Canis lupus CAPZB (F-actin-capping protein subunit beta) [F1PQS3]

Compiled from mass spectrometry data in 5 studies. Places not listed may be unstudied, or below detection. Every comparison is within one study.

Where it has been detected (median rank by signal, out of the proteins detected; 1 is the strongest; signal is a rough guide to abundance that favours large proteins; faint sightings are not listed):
* endothelial colony-forming cells — rank 250 of 7200 (1 study)
* SI-6 cells (Canis lupus familiaris with Influenza A virus) — rank 240 of 1300 (1 study)
* MDCK cells (Canis lupus familiaris with Influenza A virus) — rank 270 of 1300 (1 study)

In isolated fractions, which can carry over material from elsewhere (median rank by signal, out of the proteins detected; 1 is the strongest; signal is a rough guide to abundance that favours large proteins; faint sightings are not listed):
* ileum, mucus — rank 270 of 3100 (1 study)
* proximal colon, mucus — rank 280 of 3200 (1 study)
* cecum, mucus — rank 270 of 2700 (1 study)
* duodenum, mucus — rank 300 of 3300 (1 study)
* jejunum, mucus — rank 310 of 3500 (1 study)
* distal colon, mucus — rank 330 of 3600 (1 study)
* dog uterine stromal cells, extracellular vesicles — rank 510 of 2200 (1 study)

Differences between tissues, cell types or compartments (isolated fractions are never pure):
* SEC fraction 3 (EV-enriched) vs intact CSF [pooled cerebrospinal fluid from dogs]: quantified only in SEC fraction 3 (n=3)
* SEC fraction 3 vs SEC fraction 5 [pooled cerebrospinal fluid from dogs]: 30x higher (n=3)